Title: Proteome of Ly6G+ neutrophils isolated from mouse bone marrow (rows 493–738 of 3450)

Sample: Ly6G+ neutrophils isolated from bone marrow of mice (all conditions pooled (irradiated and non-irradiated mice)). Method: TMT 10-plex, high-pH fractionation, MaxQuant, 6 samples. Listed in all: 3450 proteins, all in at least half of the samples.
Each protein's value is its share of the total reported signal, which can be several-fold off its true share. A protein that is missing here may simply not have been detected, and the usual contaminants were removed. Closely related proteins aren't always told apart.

493. Fmo5 – Flavin-containing monooxygenase 5	0.027%
494. Rps11 – Small ribosomal subunit protein uS17	0.027%
495. Git2 – GIT ArfGAP 2	0.027%
496. Lypla2 – Acyl-protein thioesterase 2	0.027%
497. Phb2 – Prohibitin-2	0.027%
498. Prkcb – Protein kinase C beta type	0.027%
499. Ap2m1 – AP-2 complex subunit mu	0.027%
500. Coro1c – Coronin-1C	0.027%
501. Sh3bgrl3 – SH3 domain-binding glutamic acid-rich-like protein 3	0.027%
502. Atic – Bifunctional purine biosynthesis protein ATIC	0.027%
503. Rpl24 – Large ribosomal subunit protein eL24	0.027%
504. Arhgef6 – Rho guanine nucleotide exchange factor 6	0.027%
505. Aldh9a1 – 4-trimethylaminobutyraldehyde dehydrogenase	0.027%
506. Cd9 – CD9 antigen	0.026%
507. Smarcc2 – SWI/SNF complex subunit SMARCC2	0.026%
508. Eif3h – Eukaryotic translation initiation factor 3 subunit H	0.026%
509. Baz1b – Tyrosine-protein kinase BAZ1B	0.026%
510. Pdap1 – 28 kDa heat- and acid-stable phosphoprotein	0.026%
511. Hsd17b11 – Estradiol 17-beta-dehydrogenase 11	0.026%
512. Flii – Protein flightless-1 homolog	0.026%
513. Dock11 – Dedicator of cytokinesis protein 11	0.026%
514. Eml2 – Echinoderm microtubule-associated protein-like 2	0.026%
515. Rsu1 – Ras suppressor protein 1	0.026%
516. Srrt – Serrate RNA effector molecule homolog	0.026%
517. Psmb8 – Proteasome subunit beta type-8	0.026%
518. Hnrnpul1 – Heterogeneous nuclear ribonucleoprotein U-like protein 1	0.026%
519. Ahcy – Adenosylhomocysteinase	0.026%
520. Stat1 – Signal transducer and activator of transcription 1	0.026%
521. Eef1b – Elongation factor 1-beta	0.026%
522. Ywhab – 14-3-3 protein beta/alpha	0.026%
523. Rab21 – Ras-related protein Rab-21	0.026%
524. Kif5b – Kinesin-1 heavy chain	0.026%
525. Prps1 – Ribose-phosphate pyrophosphokinase 1	0.026%
526. Nckap1l – Nck-associated protein 1-like	0.026%
527. Tmed10 – Transmembrane emp24 domain-containing protein 10	0.026%
528. Ero1a – ERO1-like protein alpha	0.026%
529. Usp5 – Ubiquitin carboxyl-terminal hydrolase 5	0.026%
530. Sh3kbp1 – SH3 domain-containing kinase-binding protein 1	0.026%
531. Cab39 – Calcium-binding protein 39	0.026%
532. Etfa – Electron transfer flavoprotein subunit alpha, mitochondrial	0.026%
533. Eif2s1 – Eukaryotic translation initiation factor 2 subunit 1	0.026%
534. Psmc3 – 26S proteasome regulatory subunit 6A	0.025%
535. Sucla2 – Succinate--CoA ligase [ADP-forming] subunit beta, mitochondrial	0.025%
536. Rps18 – Small ribosomal subunit protein uS13	0.025%
537. Glod4 – Glyoxalase domain-containing protein 4	0.025%
538. Tpm1 – Tropomyosin 1, alpha	0.025%
539. Flot2 – Flotillin-2	0.025%
540. Rps25 – Small ribosomal subunit protein eS25	0.025%
541. Ap1g1 – AP-1 complex subunit gamma-1	0.025%
542. Psmd2 – 26S proteasome non-ATPase regulatory subunit 2	0.025%
543. Srsf1 – Serine/arginine-rich splicing factor 1	0.025%
544. Hmga1 – High mobility group protein HMG-I/HMG-Y	0.025%
545. Psmb2 – Proteasome subunit beta type-2	0.025%
546. Dlst – Dihydrolipoyllysine-residue succinyltransferase component of 2-oxoglutarate dehydrogenase complex, mitochondrial	0.025%
547. Psmc6 – 26S proteasome regulatory subunit 10B	0.025%
548. Vapa – Vesicle-associated membrane protein-associated protein A	0.024%
549. Ranbp2 – E3 SUMO-protein ligase RanBP2	0.024%
550. Ddost – Dolichyl-diphosphooligosaccharide--protein glycosyltransferase 48 kDa subunit	0.024%
551. Pacsin2 – Protein kinase C and casein kinase substrate in neurons protein 2	0.024%
552. Stk4 – Serine/threonine-protein kinase 4	0.024%
553. Nars1 – Asparagine--tRNA ligase, cytoplasmic	0.024%
554. Rpl13a – Large ribosomal subunit protein uL13	0.024%
555. Tmpo – Lamina-associated polypeptide 2, isoforms alpha/zeta	0.024%
556. Cbl – E3 ubiquitin-protein ligase CBL	0.024%
557. Pdcd10 – Programmed cell death protein 10	0.024%
558. Rpl30 – Large ribosomal subunit protein eL30	0.024%
559. Got1 – Aspartate aminotransferase, cytoplasmic	0.024%
560. Uqcrc1 – Cytochrome b-c1 complex subunit 1, mitochondrial	0.024%
561. Rps19 – Small ribosomal subunit protein eS19	0.024%
562. Prep – Prolyl endopeptidase	0.024%
563. Pgls – 6-phosphogluconolactonase	0.024%
564. Cyba – Cytochrome b-245 light chain	0.024%
565. Tbca – Tubulin-specific chaperone A	0.024%
566. Map2k1 – Dual specificity mitogen-activated protein kinase kinase 1	0.024%
567. Srsf7 – Serine/arginine-rich splicing factor 7	0.024%
568. Eif5b – Eukaryotic translation initiation factor 5B	0.024%
569. Ctsb – Cathepsin B	0.024%
570. Rps16 – Small ribosomal subunit protein uS9	0.024%
571. Gsto1 – Glutathione S-transferase omega-1	0.024%
572. Rars1 – Arginine--tRNA ligase, cytoplasmic	0.024%
573. Arcn1 – Coatomer subunit delta	0.024%
574. Rps13 – Small ribosomal subunit protein uS15	0.024%
575. Akr1b1 – Aldo-keto reductase family 1 member B1	0.024%
576. Adprh – ADP-ribosylhydrolase ARH1	0.024%
577. Ppid – Peptidyl-prolyl cis-trans isomerase D	0.023%
578. Grk2 – Beta-adrenergic receptor kinase 1	0.023%
579. Eftud2 – 116 kDa U5 small nuclear ribonucleoprotein component	0.023%
580. Eif4h – Eukaryotic translation initiation factor 4H	0.023%
581. Ipo5 – Importin-5	0.023%
582. Lcp2 – Lymphocyte cytosolic protein 2	0.023%
583. Cmpk1 – UMP-CMP kinase	0.023%
584. Cndp2 – Cytosolic non-specific dipeptidase	0.023%
585. Ikzf1 – DNA-binding protein Ikaros	0.023%
586. Stk24 – Serine/threonine-protein kinase 24	0.023%
587. Hnrnph2 – Heterogeneous nuclear ribonucleoprotein H2	0.023%
588. Api5 – Apoptosis inhibitor 5	0.023%
589. Nucb1 – Nucleobindin-1	0.023%
590. Psma3 – Proteasome subunit alpha type-3	0.023%
591. Cox4i1 – Cytochrome c oxidase subunit 4 isoform 1, mitochondrial	0.023%
592. Gca – Grancalcin	0.022%
593. Dnajc8 – DnaJ homolog subfamily C member 8	0.022%
594. Cacybp – Calcyclin-binding protein	0.022%
595. Parvg – Gamma-parvin	0.022%
596. Psip1 – PC4 and SFRS1-interacting protein	0.022%
597. Dctn2 – Dynactin subunit 2	0.022%
598. Kars1 – Lysine--tRNA ligase	0.022%
599. Rpl10a – Large ribosomal subunit protein uL1	0.022%
600. Glg1 – Golgi apparatus protein 1	0.022%
601. Rab2a/Rab2b – Ras-related protein Rab-2A	0.022%
602. Sf3a1 – Splicing factor 3A subunit 1	0.022%
603. Gm20425	0.022%
604. Xpo1 – Exportin-1	0.022%
605. Eef1d – Elongation factor 1-delta	0.022%
606. Impa1 – Inositol monophosphatase 1	0.022%
607. Atp5if1 – ATPase inhibitor, mitochondrial	0.022%
608. Ddx17 – Probable ATP-dependent RNA helicase DDX17	0.022%
609. Atp6v1c1 – V-type proton ATPase subunit C 1	0.022%
610. Pds5a – Sister chromatid cohesion protein PDS5 homolog A	0.022%
611. Eif3b – Eukaryotic translation initiation factor 3 subunit B	0.022%
612. Arfgef1 – Brefeldin A-inhibited guanine nucleotide-exchange protein 1	0.022%
613. Elob – Elongin-B	0.021%
614. Pkn1 – Serine/threonine-protein kinase N1	0.021%
615. Myo1g – Unconventional myosin-Ig	0.021%
616. Tardbp – TAR DNA-binding protein 43	0.021%
617. Sgpl1 – Sphingosine-1-phosphate lyase 1	0.021%
618. Hnrnpr – Heterogeneous nuclear ribonucleoprotein Q	0.021%
619. Rpn2 – Dolichyl-diphosphooligosaccharide--protein glycosyltransferase subunit 2	0.021%
620. Pfkfb4 – 6-phosphofructo-2-kinase/fructose-2,6-bisphosphatase 4	0.021%
621. Ptk2b – Protein-tyrosine kinase 2-beta	0.021%
622. Mta2 – Metastasis-associated protein MTA2	0.021%
623. Grn – Granulins	0.021%
624. Apbb1ip – Amyloid beta A4 precursor protein-binding family B member 1-interacting protein	0.021%
625. Ssrp1 – FACT complex subunit SSRP1	0.021%
626. Sub1 – Activated RNA polymerase II transcriptional coactivator p15	0.021%
627. As3mt – Arsenite methyltransferase	0.021%
628. Dpp3 – Dipeptidyl peptidase 3	0.021%
629. Sec22b – Vesicle-trafficking protein SEC22b	0.021%
630. Arhgef2 – Rho guanine nucleotide exchange factor 2	0.021%
631. Ada – Adenosine deaminase	0.021%
632. Ppp2ca – Serine/threonine-protein phosphatase 2A catalytic subunit alpha isoform	0.021%
633. Hck – Tyrosine-protein kinase HCK	0.021%
634. Matr3 – Matrin-3	0.021%
635. Vps52 – Vacuolar protein sorting-associated protein 52 homolog	0.021%
636. Rpl15 – Large ribosomal subunit protein eL15	0.021%
637. Sod1 – Superoxide dismutase [Cu-Zn]	0.021%
638. Bzw1 – eIF5-mimic protein 2	0.02%
639. Syne2 – Nesprin-2	0.02%
640. Uap1l1 – UDP-N-acetylhexosamine pyrophosphorylase-like protein 1	0.02%
641. Gyg1 – Glycogenin-1	0.02%
642. Acaa2 – 3-ketoacyl-CoA thiolase, mitochondrial	0.02%
643. Luc7l2 – Putative RNA-binding protein Luc7-like 2	0.02%
644. Kcnab2 – Voltage-gated potassium channel subunit beta-2	0.02%
645. Dnajc13 – DnaJ heat shock protein family (Hsp40) member C13	0.02%
646. Tpm2 – Tropomyosin beta chain	0.02%
647. Arrb2 – Beta-arrestin-2	0.02%
648. Chmp4b – Charged multivesicular body protein 4b	0.02%
649. Atp5f1c – ATP synthase F(1) complex subunit gamma, mitochondrial	0.02%
650. Hook3 – Protein Hook homolog 3	0.02%
651. Sdha – Succinate dehydrogenase [ubiquinone] flavoprotein subunit, mitochondrial	0.02%
652. Rps21 – Small ribosomal subunit protein eS21	0.02%
653. Anxa6 – Annexin A6	0.02%
654. Syncrip – Heterogeneous nuclear ribonucleoprotein Q	0.02%
655. Sars1 – Serine--tRNA ligase, cytoplasmic	0.02%
656. Smc4 – Structural maintenance of chromosomes protein 4	0.02%
657. Rpl18a – Large ribosomal subunit protein eL20	0.02%
658. Idh3a – Isocitrate dehydrogenase [NAD] subunit alpha, mitochondrial	0.02%
659. Safb – Scaffold attachment factor B1	0.02%
660. Hexa – Beta-hexosaminidase subunit alpha	0.02%
661. H2-D1 – H-2 class I histocompatibility antigen, D-D alpha chain	0.02%
662. Crispld2 – Cysteine-rich secretory protein LCCL domain-containing 2	0.02%
663. Ube2l3 – Ubiquitin-conjugating enzyme E2 L3	0.019%
664. Hdlbp – Vigilin	0.019%
665. Stag2 – Cohesin subunit SA-2	0.019%
666. Pstpip1 – Proline-serine-threonine phosphatase-interacting protein 1	0.019%
667. Cstdc4 – Cystatin domain containing 4	0.019%
668. Ncam1 – Neural cell adhesion molecule 1	0.019%
669. Gart – Trifunctional purine biosynthetic protein adenosine-3	0.019%
670. Cpne1 – Copine-1	0.019%
671. Lig1 – DNA ligase 1	0.019%
672. Arhgap4 – Rho GTPase activating protein 4	0.019%
673. Fasn – Fatty acid synthase	0.019%
674. Tmed7 – Transmembrane emp24 domain-containing protein 7	0.019%
675. Gng12 – Guanine nucleotide-binding protein G(I)/G(S)/G(O) subunit gamma-12	0.019%
676. Cd63 – CD63 antigen	0.019%
677. Fnbp1 – Formin-binding protein 1	0.019%
678. Myh2 – Myosin-2	0.019%
679. U2af2 – Splicing factor U2AF 65 kDa subunit	0.019%
680. Atg7 – Ubiquitin-like modifier-activating enzyme ATG7	0.019%
681. Svil – Supervillin	0.019%
682. Tpp2 – Tripeptidyl-peptidase 2	0.019%
683. Sipa1 – Signal-induced proliferation-associated protein 1	0.019%
684. Skp1 – S-phase kinase-associated protein 1	0.019%
685. Hpcal1 – Hippocalcin-like protein 1	0.019%
686. Stxbp5 – Syntaxin-binding protein 5	0.019%
687. Arsb – Arylsulfatase B	0.019%
688. Arglu1 – Arginine and glutamate-rich protein 1	0.019%
689. Rab14 – Ras-related protein Rab-14	0.019%
690. Lman2 – Vesicular integral-membrane protein VIP36	0.019%
691. Rab3d – Ras-related protein Rab-3D	0.019%
692. Palm – Paralemmin-1	0.019%
693. Septin9 – Septin-9	0.019%
694. Psmc4 – 26S proteasome regulatory subunit 6B	0.019%
695. Ftl1 – Ferritin light chain 1	0.019%
696. Manf – Mesencephalic astrocyte-derived neurotrophic factor	0.019%
697. Nudc – Nuclear migration protein nudC	0.019%
698. Rpl32 – Large ribosomal subunit protein eL32	0.019%
699. Eif3l – Eukaryotic translation initiation factor 3 subunit L	0.019%
700. Nop56 – Nucleolar protein 56	0.019%
701. Myo18a – Unconventional myosin-XVIIIa	0.018%
702. Psmd3 – 26S proteasome non-ATPase regulatory subunit 3	0.018%
703. Rangap1 – Ran GTPase-activating protein 1	0.018%
704. Glo1 – Lactoylglutathione lyase	0.018%
705. Clip1 – CAP-Gly domain-containing linker protein 1	0.018%
706. Stk26 – Serine/threonine-protein kinase 26	0.018%
707. Clec12a – C-type lectin domain family 12 member A	0.018%
708. Pfkp – ATP-dependent 6-phosphofructokinase, platelet type	0.018%
709. Rp2 – Protein XRP2	0.018%
710. Psma4 – Proteasome subunit alpha type-4	0.018%
711. Copg2 – Coatomer subunit gamma-2	0.018%
712. Stat3 – Signal transducer and activator of transcription 3	0.018%
713. Pcnp – PEST proteolytic signal-containing nuclear protein	0.018%
714. Plekho2 – Pleckstrin homology domain-containing family O member 2	0.018%
715. Rps10 – Small ribosomal subunit protein eS10	0.018%
716. Ccar2 – Cell cycle and apoptosis regulator protein 2	0.018%
717. Rab27a – Ras-related protein Rab-27A	0.018%
718. Mthfd1l – Monofunctional C1-tetrahydrofolate synthase, mitochondrial	0.018%
719. Abi1 – Abl interactor 1	0.018%
720. Phgdh – D-3-phosphoglycerate dehydrogenase	0.018%
721. Psmc2 – 26S proteasome regulatory subunit 7	0.018%
722. Ube2n – Ubiquitin-conjugating enzyme E2 N	0.018%
723. Paics – Bifunctional phosphoribosylaminoimidazole carboxylase/phosphoribosylaminoimidazole succinocarboxamide synthetase	0.018%
724. Add1 – Alpha-adducin	0.018%
725. Top2b – DNA topoisomerase 2-beta	0.018%
726. Eif2s3x/Eif2s3y – Eukaryotic translation initiation factor 2 subunit 3, X-linked	0.018%
727. Daam1 – Disheveled-associated activator of morphogenesis 1	0.017%
728. Psma2 – Proteasome subunit alpha type-2	0.017%
729. Hdgf – Hepatoma-derived growth factor	0.017%
730. Ddx19a – ATP-dependent RNA helicase DDX19A	0.017%
731. Pcyt1a – Choline-phosphate cytidylyltransferase A	0.017%
732. Arhgap9 – Rho GTPase-activating protein 9	0.017%
733. Limd2 – LIM domain-containing protein 2	0.017%
734. Vat1 – Synaptic vesicle membrane protein VAT-1 homolog	0.017%
735. Immt – MICOS complex subunit MIC60	0.017%
736. Blmh – Bleomycin hydrolase	0.017%
737. Prdx3 – Thioredoxin-dependent peroxide reductase, mitochondrial	0.017%
738. Hadhb – Trifunctional enzyme subunit beta, mitochondrial	0.017%